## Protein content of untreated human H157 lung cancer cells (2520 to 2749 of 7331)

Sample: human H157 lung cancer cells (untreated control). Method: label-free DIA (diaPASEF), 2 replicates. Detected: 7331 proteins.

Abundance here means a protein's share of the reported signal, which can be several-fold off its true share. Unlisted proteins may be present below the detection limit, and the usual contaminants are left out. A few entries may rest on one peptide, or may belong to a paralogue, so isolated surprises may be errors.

2520. ELP3: 64 ppm
2521. ARIH1: 64 ppm
2522. POLR2H: 64 ppm
2523. PDHX: 64 ppm
2524. TMUB1: 64 ppm
2525. ERAL1: 64 ppm
2526. CUTC: 64 ppm
2527. CZIB: 64 ppm
2528. BAIAP2L1: 64 ppm
2529. ARHGAP17: 64 ppm
2530. MSI2: 64 ppm
2531. ANO6: 64 ppm
2532. LARP4B: 64 ppm
2533. AASDHPPT: 64 ppm
2534. MAIP1: 64 ppm
2535. NOL10: 64 ppm
2536. NECAP2: 64 ppm
2537. PPP1R12A: 64 ppm
2538. ADPGK: 64 ppm
2539. AGMAT: 64 ppm
2540. STAMBP: 63 ppm
2541. HEBP2: 63 ppm
2542. TMEM65: 63 ppm
2543. TMTC3: 63 ppm
2544. PPP2R5C: 63 ppm
2545. PPIE: 63 ppm
2546. RBX1: 63 ppm
2547. PCYT1A: 63 ppm
2548. TSKU: 63 ppm
2549. ATG7: 63 ppm
2550. PPIH: 63 ppm
2551. AK6: 63 ppm
2552. GATD3B: 63 ppm
2553. LXN: 63 ppm
2554. OGT: 63 ppm
2555. SLC35C1: 63 ppm
2556. SRPRA: 63 ppm
2557. CIAO2A: 63 ppm
2558. NT5DC3: 63 ppm
2559. INTS10: 63 ppm
2560. GOLGA4: 63 ppm
2561. EXOSC8: 63 ppm
2562. TFB2M: 63 ppm
2563. CDK5RAP3: 63 ppm
2564. ZNF598: 63 ppm
2565. PTPRJ: 63 ppm
2566. PRMT3: 63 ppm
2567. TGFBR2: 63 ppm
2568. ELP1: 63 ppm
2569. PTP4A1: 63 ppm
2570. CLPTM1L: 62 ppm
2571. GNG10: 62 ppm
2572. CDC123: 62 ppm
2573. TGFBI: 62 ppm
2574. TBC1D15: 62 ppm
2575. DRAP1: 62 ppm
2576. COA7: 62 ppm
2577. SPECC1: 62 ppm
2578. MIPEP: 62 ppm
2579. NMI: 62 ppm
2580. EXOSC7: 62 ppm
2581. CTPS2: 62 ppm
2582. PXN: 62 ppm
2583. COMMD4: 62 ppm
2584. NDUFA12: 62 ppm
2585. BPNT2: 62 ppm
2586. PC: 62 ppm
2587. INPP5K: 62 ppm
2588. EXOC3: 62 ppm
2589. TSSC4: 62 ppm
2590. ARGLU1: 62 ppm
2591. SERPINE1: 62 ppm
2592. ASDURF: 62 ppm
2593. RELA: 62 ppm
2594. COPS7B: 61 ppm
2595. NFS1: 61 ppm
2596. VPS33B: 61 ppm
2597. ITPR3: 61 ppm
2598. COX14: 61 ppm
2599. NOP53: 61 ppm
2600. PTGFRN: 61 ppm
2601. PWP1: 61 ppm
2602. DIAPH1: 61 ppm
2603. FOXK1: 61 ppm
2604. BCAT1: 61 ppm
2605. PRPF31: 61 ppm
2606. FYCO1: 61 ppm
2607. ZCCHC8: 61 ppm
2608. MAP2K6: 61 ppm
2609. CAT: 61 ppm
2610. SCRN2: 61 ppm
2611. PPP1R9B: 61 ppm
2612. NDUFB6: 61 ppm
2613. BCS1L: 61 ppm
2614. ALDH6A1: 61 ppm
2615. CDK1: 61 ppm
2616. DCAKD: 61 ppm
2617. CDIPT: 61 ppm
2618. TOR1B: 61 ppm
2619. DNAJB6: 61 ppm
2620. NBN: 61 ppm
2621. PLIN2: 61 ppm
2622. FNDC3B: 61 ppm
2623. BUD23: 61 ppm
2624. CTDNEP1: 61 ppm
2625. ATXN10: 61 ppm
2626. COG8: 61 ppm
2627. THUMPD1: 60 ppm
2628. USP15: 60 ppm
2629. SH3GLB1: 60 ppm
2630. POLR2B: 60 ppm
2631. APOE: 60 ppm
2632. NOL7: 60 ppm
2633. RAB5B: 60 ppm
2634. ITPR2: 60 ppm
2635. DHX30: 60 ppm
2636. PYCARD: 60 ppm
2637. BPHL: 60 ppm
2638. PELO: 60 ppm
2639. NUBP1: 60 ppm
2640. CYP51A1: 60 ppm
2641. CCDC50: 60 ppm
2642. PDCL3: 60 ppm
2643. ZC2HC1A: 60 ppm
2644. SLFN5: 60 ppm
2645. STAT3: 60 ppm
2646. PAAF1: 60 ppm
2647. ITM2C: 60 ppm
2648. DDX31: 60 ppm
2649. AKAP12: 60 ppm
2650. PPM1B: 60 ppm
2651. CD81: 60 ppm
2652. PHPT1: 60 ppm
2653. C8orf82: 60 ppm
2654. GPX1: 60 ppm
2655. MMS19: 60 ppm
2656. TMEM184C: 59 ppm
2657. BCL2L13: 59 ppm
2658. ATP6V1D: 59 ppm
2659. DBNL: 59 ppm
2660. CCNK: 59 ppm
2661. RHOC: 59 ppm
2662. SLC67A1: 59 ppm
2663. TXNL4A: 59 ppm
2664. DDX51: 59 ppm
2665. ARFGEF2: 59 ppm
2666. IGFBP4: 59 ppm
2667. COX19: 59 ppm
2668. RAP1GDS1: 59 ppm
2669. SMARCB1: 59 ppm
2670. DAG1: 59 ppm
2671. SCRIB: 59 ppm
2672. GOLM1: 59 ppm
2673. DPM3: 59 ppm
2674. SYVN1: 59 ppm
2675. IFT25: 59 ppm
2676. OAS3: 59 ppm
2677. UTP15: 59 ppm
2678. EI24: 59 ppm
2679. MCRIP1: 59 ppm
2680. ADD1: 59 ppm
2681. ABCB10: 59 ppm
2682. PACSIN3: 59 ppm
2683. CENPV: 59 ppm
2684. OS9: 59 ppm
2685. AAMP: 59 ppm
2686. UQCC2: 59 ppm
2687. LSG1: 59 ppm
2688. CSNK1D: 59 ppm
2689. PDPR: 59 ppm
2690. XPO5: 58 ppm
2691. ELMO2: 58 ppm
2692. LUC7L: 58 ppm
2693. RECQL5: 58 ppm
2694. RPL36A: 58 ppm
2695. SCAMP2: 58 ppm
2696. NCK1: 58 ppm
2697. SNAP29: 58 ppm
2698. SUPT6H: 58 ppm
2699. MRPS18B: 58 ppm
2700. GPRC5C: 58 ppm
2701. RMC1: 58 ppm
2702. ADAM17: 58 ppm
2703. WASL: 58 ppm
2704. LYAR: 58 ppm
2705. SDF2L1: 58 ppm
2706. SYNJ2BP: 58 ppm
2707. PIP4K2B: 58 ppm
2708. MRPS30: 58 ppm
2709. MRPL18: 58 ppm
2710. GNL3L: 57 ppm
2711. LACTB: 57 ppm
2712. NCAPD2: 57 ppm
2713. AKAP1: 57 ppm
2714. ITGB4: 57 ppm
2715. AXL: 57 ppm
2716. NDUFAB1: 57 ppm
2717. MAD2L1: 57 ppm
2718. CRAT: 57 ppm
2719. RBM47: 57 ppm
2720. GIT1: 57 ppm
2721. DECR2: 57 ppm
2722. STRN: 57 ppm
2723. MON2: 57 ppm
2724. FRK: 57 ppm
2725. RPP30: 57 ppm
2726. OGFR: 57 ppm
2727. ABCB7: 57 ppm
2728. CUL2: 57 ppm
2729. LRRFIP2: 57 ppm
2730. TAMM41: 57 ppm
2731. STX12: 57 ppm
2732. IRF3: 57 ppm
2733. YTHDC1: 57 ppm
2734. TMEM70: 57 ppm
2735. CLMN: 57 ppm
2736. MLYCD: 57 ppm
2737. THOC1: 57 ppm
2738. PPFIA1: 57 ppm
2739. PPP6C: 57 ppm
2740. UBASH3A: 57 ppm
2741. RABGGTB: 57 ppm
2742. POLDIP3: 57 ppm
2743. PNN: 57 ppm
2744. MT-ND3: 57 ppm
2745. GPAA1: 57 ppm
2746. OSBPL11: 57 ppm
2747. ARFGAP1: 57 ppm
2748. ZNF638: 57 ppm
2749. UTP25: 57 ppm